Acetylserotonin O-methyltransferase-like (Asmtl), Rattus norvegicus

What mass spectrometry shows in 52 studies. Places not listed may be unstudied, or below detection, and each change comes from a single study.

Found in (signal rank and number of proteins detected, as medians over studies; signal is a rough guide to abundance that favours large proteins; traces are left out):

cochlea  rank 610 of 2000 (1 study)
left ventricle  rank 1200 of 5400 (1 study)
right ventricle  rank 1200 of 5300 (1 study)
left atrium  rank 1300 of 5600 (1 study)
right atrium  rank 1400 of 5700 (1 study)
trigeminal ganglion  rank 1400 of 4800 (1 study)
heart  rank 1500 of 4500 (6 studies, 790 to 1800)
heart left ventricle  rank 1300 of 3300 (4 studies, 1000 to 1800)
brain  rank 1800 of 6100 (2 studies, 1500 to 2000)
lung  rank 2100 of 7600 (2 studies, 1200 to 2900)
oligodendrocyte precursor cells  rank 1400 of 3400 (1 study)
cerebellar white matter  rank 1800 of 4900 (1 study)
kidney  rank 2200 of 7300 (3 studies, 1400 to 2400)
submandibular gland  rank 1800 of 4700 (1 study)
NR8383 cells  rank 2200 of 6000 (1 study)
hippocampus  rank 2000 of 5200 (6 studies, 1500 to 3300)
kidney tubules  rank 2200 of 5900 (1 study)
visual cortex  rank 1300 of 1900 (1 study)
liver  rank 1900 of 4100 (5 studies, 1500 to 2500)
cerebellum molecular layer  rank 2200 of 5100 (1 study)
PC12 cells  rank 1900 of 3900 (1 study)
spinal cord  rank 2700 of 6700 (2 studies, 2400 to 3000)
glomerulus  rank 2600 of 6200 (1 study)
INS-1 cells  rank 2400 of 5000 (1 study)
prostate  rank 2200 of 3900 (1 study)
cerebral cortex  rank 2300 of 3900 (1 study)
cultured neuronal cells  rank 2900 of 6300 (1 study)
thymus  rank 2500 of 3800 (1 study)
nucleus accumbens  rank 3200 of 5900 (2 studies, 2900 to 3500)
medial prefrontal cortex  rank 2800 of 4500 (1 study)
cardiomyocytes  rank 3100 of 5500 (1 study)
medial amygdala  rank 2900 of 4500 (1 study)
neurointermediate lobe of pituitary  rank 3900 of 7400 (2 studies, 2800 to 4900)
bone marrow mesenchymal stromal cells  rank 3900 of 7300 (1 study)
INS-1E cells  rank 4700 of 10000 (1 study)
frontal cortex  rank 3700 of 5800 (2 studies, 3400 to 3900)
testis  rank 3600 of 5600 (1 study)
primitive heart tube  rank 4300 of 7100 (1 study)
heart primordium  rank 4600 of 7200 (1 study)

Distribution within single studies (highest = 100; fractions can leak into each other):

fractions of INS-1E cells: cytoplasm 100, whole 31, membranes 2

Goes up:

membrane-enriched fraction of rat L6 myoblast cell line differentiated into myotubes; 3 days of differentiation vs undifferentiated myoblasts: 1.8-fold (n=3)
membrane-enriched fraction of rat L6 myoblast cell line differentiated into myotubes; 7-day myotubes vs undifferentiated myoblasts: 2.8-fold (n=3)

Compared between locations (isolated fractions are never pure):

Rattus norvegicus INS-1E cells; cytoplasm vs total lysate: 2.5-fold higher (n=3)
Rattus norvegicus INS-1E cells; membrane fraction vs total lysate: 24-fold lower (n=3)
Rattus norvegicus; lung vs kidney: 1.5-fold lower (n=4)
Rattus norvegicus; testis vs kidney: 1.9-fold lower (n=4)